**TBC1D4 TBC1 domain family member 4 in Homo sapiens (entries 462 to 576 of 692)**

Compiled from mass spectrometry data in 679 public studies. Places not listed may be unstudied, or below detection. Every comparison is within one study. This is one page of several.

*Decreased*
HCMV infection (72 h) vs mock, in ZAP knockout cells [human HFF-1 foreskin fibroblasts]: 1.8× (n=4)
venetoclax-azacitidine resistant subline vs parental [human HL-60 acute myeloid leukemia cells]: 2.1× (n=4)
induced hepatocytes vs iPSCs, both control [induced hepatocytes differentiated from human iPSCs in culture vs human induced pluripotent stem cells]: 1.8× (n=5)
Ngn2-induced neurons (18 days) vs hiPSCs [human hiPSC-derived Ngn2-induced neurons vs human hiPSCs]: 1.8× (n=2)
day 1 vs day 0 of neuronal differentiation [H9 human embryonic stem cells differentiating into induced neurons by NGN2 induction]: 1.5× (n=2)
day 2 vs day 0 of neuronal differentiation [H9 human embryonic stem cells differentiating into induced neurons by NGN2 induction]: 1.6× (n=2)
day 4 vs day 0 of neuronal differentiation [H9 human embryonic stem cells differentiating into induced neurons by NGN2 induction]: 2.1× (n=2)
day 6 vs day 0 of neuronal differentiation [H9 human embryonic stem cells differentiating into induced neurons by NGN2 induction]: 2.2× (n=2); this study has 3 more such comparisons
9 days of differentiation vs undifferentiated iPSCs [human iPSC-derived NGN2-induced glial-free excitatory neurons (igNeurons) differentiated from iPSCs]: 3× (n=3)
day 40 neurons vs undifferentiated iPSCs [human iPSC-derived NGN2-induced glial-free excitatory neurons (igNeurons) differentiated from iPSCs]: 3.5× (n=3)
day 7 of neuronal induction vs undifferentiated iPSCs [human iPSC-derived cells carrying doxycycline-inducible NGN2, cultured feeder-free]: 2.9× (n=3)
day 14 of neuronal induction vs undifferentiated iPSCs [human iPSC-derived cells carrying doxycycline-inducible NGN2, cultured feeder-free]: 2.6× (n=3)
day 17 of differentiation vs day 0 [human induced pluripotent stem cells differentiated into keratinocytes in culture]: 1.9× (n=5)
day 3 of neuronal differentiation vs undifferentiated iPSCs [human KOLF2.1J iPSCs differentiated into neurons in culture]: 1.6× (n=5)
day 7 of neuronal differentiation vs undifferentiated iPSCs [human KOLF2.1J iPSCs differentiated into neurons in culture]: 5.3× (n=5)
day 10 of neuronal differentiation vs undifferentiated iPSCs [human KOLF2.1J iPSCs differentiated into neurons in culture]: 3.8× (n=5)
day 14 of neuronal differentiation vs undifferentiated iPSCs [human KOLF2.1J iPSCs differentiated into neurons in culture]: 2.8× (n=5); this study has 2 more such comparisons
day 1 vs day 0 of doxycycline-induced NGN3 differentiation [human NGN3-inducible iPSC-derived neurons (NGN3m line) differentiated in culture]: 1.6× (n=3)
day 3 vs day 0 of doxycycline-induced NGN3 differentiation [human NGN3-inducible iPSC-derived neurons (NGN3m line) differentiated in culture]: 2.3× (n=3)
day 5 vs day 0 of doxycycline-induced NGN3 differentiation [human NGN3-inducible iPSC-derived neurons (NGN3m line) differentiated in culture]: 1.7× (n=3)
day 4 of differentiation vs day 0 iPSCs [human Ff-I01 iPSCs differentiated into hepatocyte-like cells in 2D culture]: 3.1× (n=2)
day 7 of differentiation vs day 0 iPSCs [human Ff-I01 iPSCs differentiated into hepatocyte-like cells in 2D culture]: 4.6× (n=3)
day 9 of differentiation vs day 0 iPSCs [human Ff-I01 iPSCs differentiated into hepatocyte-like cells in 2D culture]: 4.9× (n=3)
day 11 of differentiation vs day 0 iPSCs [human Ff-I01 iPSCs differentiated into hepatocyte-like cells in 2D culture]: 3.9× (n=3); this study has 3 more such comparisons
basal-out suspension culture vs Matrigel culture, both in differentiation medium for 6 days [human jejunal enteroids derived from adult stem cells]: 2.1× (n=4)
apical-out suspension culture vs Matrigel culture, both in differentiation medium for 6 days [human jejunal enteroids derived from adult stem cells]: 11× (n=4)
day 15 of differentiation vs day 0, wild type [human LUHMES cells differentiated towards neurons in culture]: 4.5× (n=3)
radioresistant vs parental (radiosensitive) [human MDA-MB-231 triple-negative breast cancer cells]: 3.2× (n=3)
castration-resistant LNCaP-AI vs hormone-naive LNCaP tumours [orthotopic tumours from human LNCaP prostate cancer cells grown in the prostate of male nude mice]: 4.4× (n=3)
day 3 vs day 0 of neuronal induction, 2D culture [human ReNcell neural stem cells differentiated into neurons]: 2.3× (n=2)
day 8 vs day 0 of neuronal induction, 2D culture [human ReNcell neural stem cells differentiated into neurons]: 3.8× (n=2)
day 18 vs day 0 of neuronal induction, 2D culture [human ReNcell neural stem cells differentiated into neurons]: 4.7× (n=2)
day 3 vs day 0 of neuronal induction, 3D culture [human ReNcell neural stem cells differentiated into neurons]: 1.6× (n=2); this study has 2 more such comparisons
CTCF degradation by IAA (48 h) vs untreated [human SEM B-cell acute lymphoblastic leukemia cells carrying an auxin-inducible degron on CTCF]: 1.5× (n=3)
10 µM TBBPA vs DMSO (8 days) [in vitro differentiated human SGBS adipocytes]: 3.4× (n=4)
10 µM TCBPA vs DMSO (8 days) [in vitro differentiated human SGBS adipocytes]: 2.1× (n=4)
differentiated vs undifferentiated, wild type [human SH-SY5Y neuroblastoma cells]: 1.8× (n=3)
retinoic acid in 10% FBS for 6 days vs undifferentiated [human SH-SY5Y neuroblastoma cells]: 2.6× (n=3)
retinoic acid then retinoic acid plus TPA in 10% FBS for 6 days vs undifferentiated [human SH-SY5Y neuroblastoma cells]: 1.6× (n=3)
retinoic acid in 3% FBS for 6 days vs undifferentiated [human SH-SY5Y neuroblastoma cells]: 2.2× (n=3)
retinoic acid then retinoic acid plus TPA in 3% FBS for 6 days vs undifferentiated [human SH-SY5Y neuroblastoma cells]: 1.8× (n=3)
SW620 vs SW480 cells [human SW620 colorectal adenocarcinoma cells vs human SW480 colorectal adenocarcinoma cells]: 4.4× (n=3)
temozolomide for 6 days vs untreated [human U251 glioblastoma cells under continuous temozolomide treatment]: 1.6× (n=5)

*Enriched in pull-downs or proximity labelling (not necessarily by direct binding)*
TwinStrep-AMPK alpha1 pull-down vs vector control pull-down [Strep affinity pull-downs from human HEK293T cells]: 7.8× (n=3)
FLAG-SCRIB pull-down vs control pull-down [anti-FLAG pull-downs from human HEK293T cells]: quantified only in SCRIB bait (n=9)
BirA*-LSD1 pull-down vs BirA*-NLS [streptavidin pull-downs from human HEK293T cells transiently expressing BirA* fusion proteins]: 2.6× (n=3)
GFP-TRIB2 pull-down vs GFP alone [anti-GFP pull-downs from human HEK293T cells transiently expressing GFP-fusion proteins]: 13× (n=3)
APEX2-SEC24A vs APEX2 alone, in TECPR2 mutant cells [human 293T cells expressing APEX2 alone or APEX2-tagged ER exit site components]: quantified only in MUT SEC24A (n=4)
APEX2-SEC31A vs APEX2 alone, in TECPR2 mutant cells [human 293T cells expressing APEX2 alone or APEX2-tagged ER exit site components]: quantified only in MUT SEC31A (n=4)
3xFLAG-DIDO1 pull-down vs empty vector [anti-FLAG pull-downs from human HEK293T cells transiently transfected with 3xFLAG constructs]: quantified only in DIDO1 (n=3)
BioID2-LRRK2 pull-down vs BioID2 tag alone [BioID2 streptavidin pull-downs from human HEK293T cells]: 2.1× (n=9)
BBS6-GFP pull-down vs GFP alone [anti-GFP pull-downs from human HEK293T cells transfected with GFP constructs]: quantified only in BBS6 bait (n=4)
EV RNA-tagged pull-down vs control, 1 h co-incubation [RNA-binding protein pull-downs from human Jurkat T cells co-incubated with EVs from RBE cells]: quantified only in EV RNA 1 h (n=3)
EV RNA-tagged pull-down vs control, 3 h co-incubation [RNA-binding protein pull-downs from human Jurkat T cells co-incubated with EVs from RBE cells]: quantified only in EV RNA 3 h (n=3)
EV RNA-tagged pull-down vs control, 5 h co-incubation [RNA-binding protein pull-downs from human Jurkat T cells co-incubated with EVs from RBE cells]: 5.5× (n=3)
AS25 monobody pull-down vs HA4 Y87A control monobody pull-down [streptavidin pull-downs with biotinylated monobodies from human K562 cell lysate]: 2.7× (n=3)
FLAG-GFP PPP2R1A pull-down vs FLAG-GFP alone [FLAG-GFP tandem affinity purifications from human MCF10A cells]: quantified only in MCF10A PPP2R1A (n=3)
APEX2-CCNF biotinylation with biotin-phenol vs without biotin-phenol [streptavidin pull-downs from human SH-SY5Y cells stably expressing myc-APEX2-CCNF]: quantified only in with biotin-phenol (n=3)
anti-TBC1D4 pull-down (basal) vs control IgG [anti-TBC1D4 immunoprecipitates from human skeletal muscle]: quantified only in Basal (n=4)
anti-TBC1D4 pull-down (insulin-stimulated) vs control IgG [anti-TBC1D4 immunoprecipitates from human skeletal muscle]: quantified only in Insulin (n=4)

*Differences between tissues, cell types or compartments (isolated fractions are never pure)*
nucleus vs cytosol, resting cells [Homo sapiens CD4+ T cells]: 4.6× lower (n=3)
membrane/organelle fraction vs cytosol, resting cells [Homo sapiens CD4+ T cells]: 3.9× lower (n=3)
isolated cerebral vessels vs bulk cortical tissue [cortical brain tissue of healthy adult humans]: 2.6× higher (n=4)
exomeres vs extracellular vesicle pellet, 2D culture [conditioned medium of human DiFi colorectal cancer cells]: quantified only in Exomere 2D (n=3)
supermeres vs extracellular vesicle pellet, 2D culture [conditioned medium of human DiFi colorectal cancer cells]: quantified only in Supermere 2D (n=3)
fibroblasts vs iPSCs [Homo sapiens]: 1.8× lower (n=3)
HCT116 vs HCT15 cells, both with BSA vehicle [Homo sapiens]: 3× lower (n=6)
nuclear fraction vs cytoplasmic fraction [Homo sapiens HEK293F cells]: 7.1× lower (n=4)
microsomes vs cell lysate [human HEK293T cells expressing cleavable epitope-tagged REEP5]: 1.6× lower (n=3)
microsomes vs cell lysate [human HEK293T cells expressing cleavable epitope-tagged SEC61b]: 1.5× lower (n=3)
HepG2 cells vs PH5CH hepatocytes [Homo sapiens]: 5.5× higher (n=3)
HT-29 cells vs iPSCs [Homo sapiens]: 1.4× higher (n=3)
liver sinusoidal endothelial cells vs hepatocytes [Homo sapiens]: 30× higher (n=3)
nucleus vs whole cell input [human neural stem cells]: 1.9× lower (n=4)
nucleus vs cytosol [human neural stem cells]: 2.3× lower (n=4)
ductal organoids vs exocrine tissue [Homo sapiens]: 3.1× higher (n=2)
fibroblast-like synoviocytes vs mesenchymal stromal cells [Homo sapiens]: 5.5× higher (n=5)

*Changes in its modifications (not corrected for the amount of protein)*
K215 acetylation (O60343): MS-275 (3 µM, 24 h) vs untreated [human HAP1 cells]: 1.9× higher (n=3)
K525 acetylation (O60343): MS-275 (3 µM, 24 h) vs untreated [human HAP1 cells]: 1.4× higher (n=3)
K525 acetylation (O60343): HDAC3 knockout with catalytically inactive HDAC3 vs wild type [human HAP1 cells]: 1.5× lower (n=3)
S106 phosphorylation (O60343): 10% serum (10 min) vs untreated [human cardiac myocytes (HCM) in culture]: 260× lower (n=4)
S262 phosphorylation (O60343): 2 µM rosiglitazone vs solvent control [differentiated human SGBS adipocytes at day 12]: 7.5× higher (n=4)
S304 phosphorylation (O60343): okadaic acid vs untreated [human retinal pigment epithelial cells]: 1.6× higher (n=3)
S318 phosphorylation (O60343): 10% serum (10 min) vs untreated [human cardiac myocytes (HCM) in culture]: 1.6× higher (n=4)
S318 phosphorylation (O60343): 10% serum (10 min) vs untreated [human HaCaT cells]: 2.8× higher (n=4)
S318 phosphorylation (O60343): 10% serum (10 min) vs untreated [human HepG2 cells]: 2.9× higher (n=4)
S318 phosphorylation (O60343): 10% serum (10 min) vs untreated [human ML-1 cells]: 2.6× higher (n=4)
S318 phosphorylation (O60343): cisplatin for 24 h vs untreated, V5-CT45 cells [human OVCAR5 ovarian cancer cells]: 2× lower (n=4)
S318 phosphorylation (O60343): LB-100 (4 µM, 12 h) vs untreated [human SW-480 colorectal adenocarcinoma cells]: 1.8× higher (n=4)
S330 phosphorylation (O60343): okadaic acid vs untreated [human retinal pigment epithelial cells]: 1.8× higher (n=3)
S341 phosphorylation (O60343): 10% serum (10 min) vs untreated [human cardiac myocytes (HCM) in culture]: 2.5× higher (n=4)
S341 phosphorylation (O60343): MRTX1257 (24 h) vs DMSO [human NCI-H358 lung cancer cells]: 1.5× lower (n=4)
S341 phosphorylation (O60343): 10% serum (10 min) vs untreated [human HaCaT cells]: 1.6× higher (n=4)
S341 phosphorylation (O60343): activation for 15 min vs unstimulated [human Jurkat T cells]: 1.7× lower (n=3)
S341 phosphorylation (O60343): 10% serum (10 min) vs untreated [human ML-1 cells]: 1.6× higher (n=4)
S341 phosphorylation (O60343): okadaic acid vs untreated [human retinal pigment epithelial cells]: 1.5× higher (n=3)
S341 phosphorylation (O60343): 2 µM rosiglitazone vs solvent control [differentiated human SGBS adipocytes at day 12]: 3.7× higher (n=4)
S341 phosphorylation (O60343): differentiated adipocytes (solvent) vs preadipocytes [differentiated human SGBS adipocytes at day 12 vs human SGBS preadipocytes]: 3.9× higher (n=4)
S341 phosphorylation (O60343): IGF-1 (10 nM, 15 min) vs unstimulated [human SH-SY5Y neuroblastoma cells, serum-starved for 4 h]: 3.5× higher (n=6)
S341 phosphorylation (O60343): 1Ins analog (10 nM, 15 min) vs unstimulated [human SH-SY5Y neuroblastoma cells, serum-starved for 4 h]: 3.4× higher (n=6)
S341 phosphorylation (O60343): SCF (30 min) vs untreated [human skin-derived mast cells cultured from skin]: 2.1× higher (n=3)
S341 phosphorylation (O60343): SCF (30 min) vs untreated [human skin-derived mast cells cultured from foreskin tissue]: 2.1× higher (n=3)
S341 phosphorylation (O60343): 8 days vs 0 min of differentiation [human pluripotent stem cells differentiating into cerebral organoids]: 1.3× lower (n=4)
S341 phosphorylation (O60343): MRTX1257 (24 h) vs DMSO [human SW837 colorectal cancer cells]: 1.4× lower (n=4)
S341 phosphorylation (O60343): 10 µM L41 (72 h) vs untreated [human U251 glioblastoma cells]: 2.5× lower (n=4)
S370 phosphorylation (O60343): DYRK1A(WT)-SFB overexpression vs parental [human RPE-1 retinal pigment epithelial cells]: 1.8× lower (n=4)
S370 phosphorylation (O60343): kinase-dead DYRK1A(K188R)-SFB vs wild-type DYRK1A-SFB overexpression [human RPE-1 retinal pigment epithelial cells]: 1.5× higher (n=4)
S566 phosphorylation (O60343): 10% serum (10 min) vs untreated [human cardiac myocytes (HCM) in culture]: 3.4× lower (n=4)
S566 phosphorylation (O60343): 10% serum (10 min) vs untreated [human HaCaT cells]: 1.9× higher (n=4)
S566 phosphorylation (O60343): MK2206 Akt inhibitor vs DMSO, both with IGF1 [human HEK293 cells]: 2.8× lower (n=3)
S566 phosphorylation (O60343): cisplatin for 24 h vs untreated, V5 control cells [human OVCAR5 ovarian cancer cells]: 1.6× lower (n=4)
S566 phosphorylation (O60343): cisplatin for 24 h vs untreated, V5-CT45 cells [human OVCAR5 ovarian cancer cells]: 1.7× lower (n=4)
S566 phosphorylation (O60343): USP7 inhibitor (2 h) vs untreated [human retinal pigment epithelial cells]: 1.8× higher (n=3)
S566 phosphorylation (O60343): USP7 inhibitor (4 h) vs untreated [human retinal pigment epithelial cells]: 2× higher (n=2)
S566 phosphorylation (O60343): okadaic acid vs untreated [human retinal pigment epithelial cells]: 2.3× higher (n=3)